Dph6 (Diphthine--ammonia ligase), Rattus norvegicus

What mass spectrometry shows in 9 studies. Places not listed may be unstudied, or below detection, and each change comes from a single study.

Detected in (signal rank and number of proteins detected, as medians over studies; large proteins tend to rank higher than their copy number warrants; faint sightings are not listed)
- INS-1E cells — #2900 of 10000 (1 study)
- INS-1 832/13 cells — #1900 of 3200 (1 study)
- INS-1 cells — #2500 of 5000 (1 study)
- left ventricle — #3500 of 5400 (1 study)
- right ventricle — #3500 of 5300 (1 study)
- neurointermediate lobe of pituitary — #4300 of 7000 (1 study)
- cultured neuronal cells — #4100 of 6300 (1 study)
- right atrium — #4000 of 5700 (1 study)
- spinal cord — #5000 of 7100 (1 study)

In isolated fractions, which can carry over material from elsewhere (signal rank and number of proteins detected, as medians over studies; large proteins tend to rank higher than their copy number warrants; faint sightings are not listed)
- INS-1E cells, cytoplasm — #1500 of 6800 (1 study)

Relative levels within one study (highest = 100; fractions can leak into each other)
- fractions of INS-1E cells: cytoplasm 100, whole 37, nucleus 4, membranes 2

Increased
- angiotumoroid (tumor cells plus microvascular fragments) vs microvascular fragment spheroid — angiotumoroids of primary rat breast tumor cells co-cultured with adipose-derived microvascular fragments in low-attachment culture vs spheroids of rat adipose-derived microvascular fragments grown in low-attachment culture — 1.6× (n=4)
- 7-day myotubes vs undifferentiated myoblasts — membrane-enriched fraction of rat L6 myoblast cell line differentiated into myotubes — 1.5× (n=3)

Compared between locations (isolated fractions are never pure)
- cytoplasm vs total lysate — Rattus norvegicus INS-1E cells — 1.9× higher (n=3)
- membrane fraction vs total lysate — Rattus norvegicus INS-1E cells — 22× lower (n=3)
- nucleus vs total lysate — Rattus norvegicus INS-1E cells — 9.6× lower (n=3)